Danio rerio cptp (Ceramide-1-phosphate transfer protein)

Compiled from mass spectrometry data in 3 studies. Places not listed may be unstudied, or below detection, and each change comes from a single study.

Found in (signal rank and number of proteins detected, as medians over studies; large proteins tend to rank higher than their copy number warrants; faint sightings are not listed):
- retina  rank 940 of 1300 (1 study)
- sperm  rank 2600 of 4700 (1 study)
- embryo  rank 3700 of 7700 (1 study)